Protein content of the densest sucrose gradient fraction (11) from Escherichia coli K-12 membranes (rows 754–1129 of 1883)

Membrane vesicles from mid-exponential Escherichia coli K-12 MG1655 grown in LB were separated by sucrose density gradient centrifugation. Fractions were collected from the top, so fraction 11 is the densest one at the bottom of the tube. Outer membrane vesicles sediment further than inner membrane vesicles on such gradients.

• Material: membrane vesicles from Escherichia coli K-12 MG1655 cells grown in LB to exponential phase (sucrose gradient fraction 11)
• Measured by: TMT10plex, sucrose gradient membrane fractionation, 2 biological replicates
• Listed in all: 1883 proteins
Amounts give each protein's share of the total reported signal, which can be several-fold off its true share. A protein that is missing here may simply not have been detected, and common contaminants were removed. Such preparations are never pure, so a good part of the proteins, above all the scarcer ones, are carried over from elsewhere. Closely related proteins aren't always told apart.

HTH-type transcriptional regulator HexR (hexR): 0.027%; Inner membrane protein YccS (yccS): 0.027%; Long-chain-fatty-acid--CoA ligase (fadD): 0.027%; Protein SanA (sanA): 0.027%; tRNA threonylcarbamoyladenosine dehydratase (tcdA): 0.027%; D-alanine--D-alanine ligase A (ddlA): 0.027%; Ribosomal protein S12 methylthiotransferase accessory factor YcaO (ycaO): 0.027%; UDP-3-O-acyl-N-acetylglucosamine deacetylase (lpxC): 0.027%; Probable phosphoglycerate mutase GpmB (gpmB): 0.027%; 2,3-bisphosphoglycerate-dependent phosphoglycerate mutase (gpmA): 0.027%; High frequency lysogenization protein HflD (hflD): 0.027%; Galactokinase (galK): 0.027%; Cytidylate kinase (cmk): 0.027%; Inner membrane protein YqjE (yqjE): 0.027%; Putative permease PerM (perM): 0.027%; PEP-dependent dihydroxyacetone kinase, phosphoryl donor subunit DhaM (dhaM): 0.027%; Outer membrane lipoprotein YnbE (ynbE): 0.027%; Anaerobic C4-dicarboxylate transporter DcuC (dcuC): 0.027%; Outer membrane protein assembly factor BamE (bamE): 0.027%; Putrescine export system ATP-binding protein SapF (sapF): 0.027%; Serine hydroxymethyltransferase (glyA): 0.027%; Ribose-phosphate pyrophosphokinase (prs): 0.027%; Catabolite repressor/activator (cra): 0.026%; Recombination-associated protein RdgC (rdgC): 0.026%; GMP reductase (guaC): 0.026%; Glycogen phosphorylase (glgP): 0.026%; NMN amidohydrolase-like protein YfaY (yfaY): 0.026%; Kdo(2)-lipid A phosphoethanolamine 7''-transferase (eptB): 0.026%; Uncharacterized protein YegR (yegR): 0.026%; UPF0259 membrane protein YciC (yciC): 0.026%.
PTS system glucitol/sorbitol-specific EIIC component (srlA): 0.026%; Small ribosomal subunit protein bS16 (rpsP): 0.026%; Guanine/hypoxanthine permease GhxP (ghxP): 0.026%; Cold shock-like protein CspE (cspE): 0.026%; Cysteine--tRNA ligase (cysS): 0.026%; Sensor protein QseC (qseC): 0.026%; Oxygen-independent coproporphyrinogen III oxidase (hemN): 0.026%; Tetraacyldisaccharide 4'-kinase (lpxK): 0.026%; Spermidine N(1)-acetyltransferase (speG): 0.026%; Lysophospholipase L2 (pldB): 0.025%; Polyphosphate kinase (ppk): 0.025%; DNA mismatch repair protein MutL (mutL): 0.025%; 4-hydroxy-3-methylbut-2-enyl diphosphate reductase (ispH): 0.025%; Sensor histidine kinase BtsS (btsS): 0.025%; Zinc chaperone YjiA (yjiA): 0.025%; Ferrochelatase (hemH): 0.025%; Sensor histidine kinase YpdA (ypdA): 0.025%; Maltose/maltodextrin-binding periplasmic protein (malE): 0.025%; Orotidine 5'-phosphate decarboxylase (pyrF): 0.025%; NAD(P)H-flavin reductase (fre): 0.025%; Transcriptional regulatory protein RstA (rstA): 0.025%; Carboxy-S-adenosyl-L-methionine synthase (cmoA): 0.025%; Zinc chaperone YeiR (yeiR): 0.025%; Sensor protein RstB (rstB): 0.025%; Probable diguanylate cyclase DgcI (dgcI): 0.025%; Phenylalanine--tRNA ligase alpha subunit (pheS): 0.025%; Ribonuclease P protein component (rnpA): 0.025%; Probable peptidoglycan glycosyltransferase FtsW (ftsW): 0.025%; HTH-type transcriptional regulator TdcA (tdcA): 0.024%; Sorbitol-6-phosphate 2-dehydrogenase (srlD): 0.024%.
Uncharacterized protein YgaM (ygaM): 0.024%; Thymidylate kinase (tmk): 0.024%; Glutamine transport system permease protein GlnP (glnP): 0.024%; Probable endopeptidase NlpC (nlpC): 0.024%; Uncharacterized protein YbjS (ybjS): 0.024%; D-erythrose-4-phosphate dehydrogenase (epd): 0.024%; Uncharacterized protein YhgE (yhgE): 0.024%; Inner membrane protein YedI (yedI): 0.024%; ATP phosphoribosyltransferase (hisG): 0.024%; Purine nucleoside phosphorylase DeoD-type (deoD): 0.024%; Putative lipoprotein YfiB (yfiB): 0.024%; Probable L,D-transpeptidase YnhG (ynhG): 0.024%; Putative outer membrane protein YedS (yedS): 0.024%; Uncharacterized protein YiiQ (yiiQ): 0.024%; Intermembrane phospholipid transport system permease protein MlaE (mlaE): 0.024%; Trehalose-6-phosphate hydrolase (treC): 0.024%; Nitrate/nitrite response regulator protein NarL (narL): 0.024%; Putative ABC transporter periplasmic-binding protein YcjN (ycjN): 0.024%; Hydrogenase-2 small chain (hybO): 0.024%; Anaerobic glycerol-3-phosphate dehydrogenase subunit B (glpB): 0.024%; Uncharacterized protein YfjW (yfjW): 0.024%; Formate dehydrogenase, nitrate-inducible, iron-sulfur subunit (fdnH): 0.024%; Small heat shock protein IbpA (ibpA): 0.023%; Dihydrofolate synthase/folylpolyglutamate synthase (folC): 0.023%; Uncharacterized protein YjeI (yjeI): 0.023%; Uncharacterized protein YpfJ (ypfJ): 0.023%; RNA-binding protein YhbY (yhbY): 0.023%; Cytochrome c-type biogenesis protein CcmE (ccmE): 0.023%; Formate dehydrogenase, nitrate-inducible, cytochrome b556(Fdn) subunit (fdnI): 0.023%; Bifunctional protein GlmU (glmU): 0.023%.
Esterase FrsA (frsA): 0.023%; Putative gluconeogenesis factor (ybhK): 0.023%; Multidrug resistance-like ATP-binding protein MdlB (mdlB): 0.023%; L-threonine 3-dehydrogenase (tdh): 0.023%; Glutamate racemase (murI): 0.023%; Pantothenate kinase (coaA): 0.023%; Protein InaA (inaA): 0.023%; Undecaprenyl-diphosphatase (uppP): 0.023%; L-threonine dehydratase biosynthetic IlvA (ilvA): 0.023%; Fatty acid metabolism regulator protein (fadR): 0.023%; Autonomous glycyl radical cofactor (grcA): 0.023%; Deoxyribose-phosphate aldolase (deoC): 0.023%; Cell division protein ZapD (zapD): 0.022%; Cys-tRNA(Pro)/Cys-tRNA(Cys) deacylase YbaK (ybaK): 0.022%; Putative transport protein YidE (yidE): 0.022%; Sensor histidine kinase CusS (cusS): 0.022%; Ras-like GTPase YcjX (ycjX): 0.022%; Transcriptional regulatory protein BtsR (btsR): 0.022%; Putative polysaccharide export protein GfcE (gfcE): 0.022%; Uncharacterized oxidoreductase YciK (yciK): 0.022%; GTP 3',8-cyclase (moaA): 0.022%; Molybdenum import ATP-binding protein ModC (modC): 0.022%; Dipeptide-binding protein (dppA): 0.022%; Spermidine/putrescine transport system permease protein PotC (potC): 0.022%; Lipid A 1-diphosphate synthase (lpxT): 0.022%; Phosphoenolpyruvate carboxykinase (ATP) (pckA): 0.022%; Anhydromuropeptide permease (ampG): 0.022%; PTS system maltose-specific EIICB component (malX): 0.022%; Hydroxamate siderophore receptor FhuE (fhuE): 0.022%; Nicotinate-nucleotide pyrophosphorylase [carboxylating] (nadC): 0.022%.
Isocitrate dehydrogenase kinase/phosphatase (aceK): 0.022%; Iron(3+)-hydroxamate import ATP-binding protein FhuC (fhuC): 0.022%; Glutathione transport system permease protein GsiC (gsiC): 0.022%; Transcriptional regulatory protein CpxR (cpxR): 0.022%; 2-dehydro-3-deoxyphosphooctonate aldolase (kdsA): 0.022%; Succinylornithine transaminase (astC): 0.022%, found in 1 of 2; Fe(3+) dicitrate-binding periplasmic protein FecB (fecB): 0.022%; Intermembrane phospholipid transport system binding protein MlaC (mlaC): 0.022%; Succinate dehydrogenase hydrophobic membrane anchor subunit (sdhD): 0.021%; tRNA-modifying protein YgfZ (ygfZ): 0.021%; Multidrug resistance protein MdtB (mdtB): 0.021%; Ribosomal RNA large subunit methyltransferase J (rlmJ): 0.021%; Putrescine export system permease protein SapC (sapC): 0.021%; Phosphate regulon sensor protein PhoR (phoR): 0.021%; UPF0716 protein FxsA (fxsA): 0.021%; Probable acyltransferase FabY (fabY): 0.021%; Pantothenate synthetase (panC): 0.021%; O-antigen ligase (waaL): 0.021%; Inner membrane transport protein YajR (yajR): 0.021%; Cyclopropane-fatty-acyl-phospholipid synthase (cfa): 0.021%; Uncharacterized protein YchO (ychO): 0.021%; Uncharacterized lipoprotein GfcD (gfcD): 0.021%; HTH-type transcriptional regulator KdgR (kdgR): 0.021%; Thymidylate synthase (thyA): 0.021%; Hydrogenase maturation factor HypB (hypB): 0.021%; Putative acid--amine ligase YgiC (ygiC): 0.021%; Phosphoribosylformylglycinamidine cyclo-ligase (purM): 0.021%; Galactose-proton symporter (galP): 0.021%; Phosphoserine phosphatase (serB): 0.021%; Lipopolysaccharide heptosyltransferase 2 (waaF): 0.021%.
Uncharacterized protein YrbL (yrbL): 0.02%; Siroheme synthase (cysG): 0.02%; Beta-barrel assembly-enhancing protease (bepA): 0.02%; Phosphate transport system permease protein PstA (pstA): 0.02%; G/U mismatch-specific DNA glycosylase (mug): 0.02%; RNase adapter protein RapZ (rapZ): 0.02%; Na(+)/H(+) antiporter NhaA (nhaA): 0.02%; Arginine--tRNA ligase (argS): 0.02%; Uncharacterized protein YciO (yciO): 0.02%; 1,4-dihydroxy-2-naphthoate octaprenyltransferase (menA): 0.02%; Holliday junction branch migration complex subunit RuvB (ruvB): 0.02%; Uncharacterized lipoprotein YgdI (ygdI): 0.02%; Glycerol uptake facilitator protein (glpF): 0.02%; UPF0283 membrane protein YcjF (ycjF): 0.02%; p-hydroxybenzoic acid efflux pump subunit AaeA (aaeA): 0.02%; 2,3,4,5-tetrahydropyridine-2,6-dicarboxylate N-succinyltransferase (dapD): 0.02%; Lipoprotein YghG (yghG): 0.02%; Ribosomal RNA large subunit methyltransferase F (rlmF): 0.02%; Murein DD-endopeptidase MepM (mepM): 0.02%; Transcriptional regulatory protein PhoP (phoP): 0.02%; Probable iron export permease protein FetB (fetB): 0.02%; Uncharacterized protein YigA (yigA): 0.02%; Nitrite transporter NirC (nirC): 0.02%; L-serine dehydratase TdcG (tdcG): 0.02%; Probable L,D-transpeptidase ErfK/SrfK (erfK): 0.019%; D-alanyl-D-alanine endopeptidase (pbpG): 0.019%; RNA-binding protein Hfq (hfq): 0.019%; 3-dehydroquinate synthase (aroB): 0.019%; UTP pyrophosphatase (ygjP): 0.019%; 2-dehydro-3-deoxygluconokinase (kdgK): 0.019%.
3-oxoacyl-[acyl-carrier-protein] synthase 2 (fabF): 0.019%; Glycine dehydrogenase (decarboxylating) (gcvP): 0.019%; Heme chaperone HemW (hemW): 0.019%; ATP-dependent 6-phosphofructokinase isozyme 1 (pfkA): 0.019%; Uridine phosphorylase (udp): 0.019%; Probable acrylyl-CoA reductase AcuI (acuI): 0.019%; Inorganic pyrophosphatase (ppa): 0.019%, found in 1 of 2; dTDP-4-dehydrorhamnose 3,5-epimerase (rfbC): 0.019%; Membrane-bound lysozyme inhibitor of C-type lysozyme (mliC): 0.019%; Prophage integrase IntA (intA): 0.019%; Uncharacterized protein YcfL (ycfL): 0.019%; Ribonucleotide monophosphatase NagD (nagD): 0.019%; N-acetylmuramoyl-L-alanine amidase AmiA (amiA): 0.019%; Autoinducer 2 import ATP-binding protein LsrA (lsrA): 0.019%; NADH-quinone oxidoreductase subunit J (nuoJ): 0.019%; Dipeptide transport system permease protein DppC (dppC): 0.019%; Cold shock-like protein CspC (cspC): 0.019%; Ribosomal RNA small subunit methyltransferase H (rsmH): 0.019%; D-alanyl-D-alanine-carboxypeptidase/endopeptidase AmpH (ampH): 0.019%; Glutarate 2-hydroxylase (glaH): 0.019%; Hypoxanthine phosphoribosyltransferase (hpt): 0.019%; Phage shock protein C (pspC): 0.019%; dTDP-4-dehydrorhamnose reductase (rfbD): 0.019%; Transcriptional regulatory protein CusR (cusR): 0.019%; Metalloprotease YcaL (ycaL): 0.019%; HTH-type transcriptional repressor FabR (fabR): 0.019%; Universal stress protein UP12 (uspG): 0.019%; Protein-L-isoaspartate O-methyltransferase (pcm): 0.019%; Anaerobic ribonucleoside-triphosphate reductase (nrdD): 0.019%; Aldehyde dehydrogenase B (aldB): 0.019%.
Ribosome association toxin RatA (ratA): 0.019%; Ion-translocating oxidoreductase complex subunit E (rsxE): 0.019%; Molybdenum cofactor biosynthesis protein B (moaB): 0.019%; Transposase InsH for insertion sequence element IS5A (insH1): 0.019%; S-adenosylmethionine:tRNA ribosyltransferase-isomerase (queA): 0.019%; Phosphate acyltransferase (plsX): 0.019%; Thiamine import ATP-binding protein ThiQ (thiQ): 0.019%; DNA-binding protein HU-beta (hupB): 0.018%; Phosphate-binding protein PstS (pstS): 0.018%; Cyclic di-GMP binding protein BcsE (bcsE): 0.018%; 23S rRNA 5-hydroxycytidine C2501 synthase (rlhA): 0.018%; Phosphoribosylaminoimidazole-succinocarboxamide synthase (purC): 0.018%; Sensory histidine kinase/phosphatase NtrB (glnL): 0.018%; 1,4-dihydroxy-2-naphthoyl-CoA synthase (menB): 0.018%; Carbon storage regulator (csrA): 0.018%; [Ribosomal protein uS5]-alanine N-acetyltransferase (rimJ): 0.018%; Lysine-specific permease LysP (lysP): 0.018%; Uncharacterized lipoprotein YceB (yceB): 0.018%; Glycerophosphodiester phosphodiesterase, periplasmic (glpQ): 0.018%; Inner membrane ABC transporter permease protein YejB (yejB): 0.018%; D-3-phosphoglycerate dehydrogenase (serA): 0.018%; Ribosomal RNA small subunit methyltransferase G (rsmG): 0.018%; Uncharacterized protein YidQ (yidQ): 0.018%; Multidrug resistance protein MdtC (mdtC): 0.018%; sn-glycerol-3-phosphate import ATP-binding protein UgpC (ugpC): 0.018%; Cadaverine/lysine antiporter (cadB): 0.018%; Transcriptional repressor MprA (mprA): 0.018%; UDP-N-acetylglucosamine 1-carboxyvinyltransferase (murA): 0.018%; UvrABC system protein C (uvrC): 0.018%; Translation initiation factor IF-1 (infA): 0.018%.
Bifunctional ligase/repressor BirA (birA): 0.018%; Aspartate aminotransferase (aspC): 0.018%; Flagellar motor switch protein FliM (fliM): 0.018%; Integration host factor subunit beta (ihfB): 0.018%; Cytochrome c-552 (nrfA): 0.018%; Flagellar regulator flk (flk): 0.018%; Inner membrane protein YccF (yccF): 0.018%; Cell division coordinator CpoB (cpoB): 0.018%; Protein GrpE (grpE): 0.018%; Histidine biosynthesis bifunctional protein HisB (hisB): 0.018%; UDP-N-acetylmuramoyl-L-alanyl-D-glutamate--2,6-diaminopimelate ligase (murE): 0.017%; Sensor protein CreC (creC): 0.017%; DNA-binding protein HU-alpha (hupA): 0.017%; Transcriptional regulatory protein GlrR (glrR): 0.017%; DNA-binding transcriptional dual regulator OxyR (oxyR): 0.017%; Cardiolipin synthase B (clsB): 0.017%; Probable cyclic di-GMP phosphodiesterase PdeC (pdeC): 0.017%; Replication-associated recombination protein A (rarA): 0.017%; Flagellar L-ring protein (flgH): 0.017%; Membrane-associated protein UidC (uidC): 0.017%; ABC transporter ATP-binding protein ModF (modF): 0.017%; Periplasmic beta-glucosidase (bglX): 0.017%; Inner membrane protein YeeA (yeeA): 0.017%; Phosphoenolpyruvate synthase regulatory protein (ppsR): 0.017%; Peptidyl-prolyl cis-trans isomerase B (ppiB): 0.017%; Lipid-A-disaccharide synthase (lpxB): 0.017%; Uncharacterized electron transport protein YkgF (ykgF): 0.017%; Ribosomal RNA large subunit methyltransferase I (rlmI): 0.017%; Probable inner membrane protein Smp (ytjB): 0.017%; HTH-type transcriptional repressor CsqR (csqR): 0.017%.
Large ribosomal subunit protein bL31 (rpmE): 0.017%; Uncharacterized protein YcbJ (ycbJ): 0.017%; Pyridoxine/pyridoxamine 5'-phosphate oxidase (pdxH): 0.017%; Acetyl-coenzyme A synthetase (acs): 0.017%; Probable Ni/Fe-hydrogenase 2 b-type cytochrome subunit (hybB): 0.017%; Uncharacterized ABC transporter permease YbbP (ybbP): 0.017%; Inner membrane transporter YcaM (ycaM): 0.017%; UPF0178 protein YaiI (yaiI): 0.017%; Peptidase T (pepT): 0.017%; Transcriptional regulator LsrR (lsrR): 0.017%; LPS-assembly lipoprotein LptM (lptM): 0.017%; DNA polymerase III subunit delta' (holB): 0.016%; Low conductance mechanosensitive channel YnaI (ynaI): 0.016%; Glutamate--tRNA ligase (gltX): 0.016%; Exodeoxyribonuclease III (xthA): 0.016%, found in 1 of 2; Single-stranded DNA-binding protein (ssb): 0.016%; Bacterioferritin (bfr): 0.016%; Fe(3+) dicitrate transport ATP-binding protein FecE (fecE): 0.016%; Trifunctional NAD biosynthesis/regulator protein NadR (nadR): 0.016%; Ubiquinone biosynthesis O-methyltransferase (ubiG): 0.016%; Probable cyclic di-GMP phosphodiesterase PdeB (pdeB): 0.016%; Uncharacterized protein YdjY (ydjY): 0.016%; Ribose import permease protein RbsC (rbsC): 0.016%; Peptidyl-tRNA hydrolase (pth): 0.016%; Deoxyribose operon repressor (deoR): 0.016%; Phosphoglucomutase (pgm): 0.016%; Transketolase 1 (tktA): 0.016%; Uracil permease (uraA): 0.016%; Moderate conductance mechanosensitive channel YbiO (ybiO): 0.016%; Uncharacterized protein YncE (yncE): 0.016%.
S-(hydroxymethyl)glutathione dehydrogenase (frmA): 0.016%; Transcriptional regulatory protein BaeR (baeR): 0.016%; UPF0257 lipoprotein YnfC (ynfC): 0.016%; Inner membrane protein YlaC (ylaC): 0.016%; Uncharacterized sulfatase YdeN (ydeN): 0.016%; Elongation factor P-like protein (yeiP): 0.016%, found in 1 of 2; Sensor protein BasS (basS): 0.016%; Dipeptide and tripeptide permease B (dtpB): 0.016%; Protein GnsB (gnsB): 0.016%; Inhibitor of vertebrate lysozyme (ivy): 0.016%, found in 1 of 2; mRNA endoribonuclease toxin LS (rnlA): 0.016%; Regulatory protein ViaA (viaA): 0.016%; Type IV methyl-directed restriction enzyme EcoKMrr (mrr): 0.016%; Carbamoyl phosphate synthase small chain (carA): 0.016%; Hydrogenase-1 large chain (hyaB): 0.016%; Shikimate kinase 1 (aroK): 0.015%; Probable transcriptional regulatory protein YebC (yebC): 0.015%; Superoxide dismutase [Mn] (sodA): 0.015%; Nucleoid-associated protein YejK (yejK): 0.015%; tRNA threonylcarbamoyladenosine biosynthesis protein TsaB (tsaB): 0.015%; Uncharacterized protein YkgG (ykgG): 0.015%; NADH-quinone oxidoreductase subunit M (nuoM): 0.015%; Queuine tRNA-ribosyltransferase (tgt): 0.015%; DNA polymerase III subunit delta (holA): 0.015%; Guanosine-inosine kinase (gsk): 0.015%; Riboflavin biosynthesis protein RibD (ribD): 0.015%; Cytosol non-specific dipeptidase (pepD): 0.015%; Adenine deaminase (ade): 0.015%; Diguanylate cyclase DgcN (dgcN): 0.015%; Dual-specificity RNA pseudouridine synthase RluF (rluF): 0.015%.
Glutathione-regulated potassium-efflux system protein KefB (kefB): 0.015%; 3-demethoxyubiquinol 3-hydroxylase (ubiF): 0.015%; Nickel transport system permease protein NikB (nikB): 0.015%; Co-chaperonin GroES (groES): 0.015%; Murein DD-endopeptidase MepS/Murein LD-carboxypeptidase (mepS): 0.015%; Sodium/pantothenate symporter (panF): 0.015%; Cell division topological specificity factor (minE): 0.015%; DnaA regulatory inactivator Hda (hda): 0.015%; Phosphoribosylformylglycinamidine synthase (purL): 0.015%; DNA damage-inducible protein F (dinF): 0.015%; Phosphatidylglycerophosphatase C (pgpC): 0.015%; Ribosomal RNA large subunit methyltransferase G (rlmG): 0.015%; Ribosomal small subunit pseudouridine synthase A (rsuA): 0.015%; Sulfate adenylyltransferase subunit 1 (cysN): 0.015%; PEP-dependent dihydroxyacetone kinase, ADP-binding subunit DhaL (dhaL): 0.015%; Biosynthetic peptidoglycan transglycosylase (mtgA): 0.015%; Putative RNA-binding protein YbcJ (ybcJ): 0.015%; 3-octaprenyl-4-hydroxybenzoate carboxy-lyase (ubiD): 0.015%; Uncharacterized protein YobH (yobH): 0.015%; Ribosomal protein uL3 glutamine methyltransferase (prmB): 0.014%; Nucleoid occlusion factor SlmA (slmA): 0.014%; Fumarate hydratase class II (fumC): 0.014%; Nucleotide-binding protein YajQ (yajQ): 0.014%; Uncharacterized protein YebO (yebO): 0.014%; Formate-dependent phosphoribosylglycinamide formyltransferase (purT): 0.014%; UDP-3-O-(3-hydroxymyristoyl)glucosamine N-acyltransferase (lpxD): 0.014%; tRNA-specific 2-thiouridylase MnmA (mnmA): 0.014%; Cation-efflux pump FieF (fieF): 0.014%; Putative transposase InsL for insertion sequence element IS186A (insL1): 0.014%; Cysteine synthase A (cysK): 0.014%.
Sigma factor-binding protein Crl (crl): 0.014%; UPF0324 inner membrane protein YeiH (yeiH): 0.014%; Adenosylcobinamide-GDP ribazoletransferase (cobS): 0.014%; Ubiquinone biosynthesis accessory factor UbiJ (ubiJ): 0.014%; Endoribonuclease YicC (yicC): 0.014%; Probable serine transporter (dlsT): 0.014%; Serine acetyltransferase (cysE): 0.014%; Exodeoxyribonuclease I (sbcB): 0.014%; Anaerobic nitric oxide reductase transcription regulator NorR (norR): 0.014%; Fumarate reductase subunit D (frdD): 0.014%; RecBCD enzyme subunit RecD (recD): 0.014%; Respiratory nitrate reductase 1 gamma chain (narI): 0.014%; Large ribosomal subunit protein uL30 (rpmD): 0.014%; Stress response kinase A (srkA): 0.014%; Probable ketoamine kinase YniA (yniA): 0.014%; UDP-N-acetylmuramate--L-alanyl-gamma-D-glutamyl-meso-2,6-diaminoheptandioate ligase (mpl): 0.014%.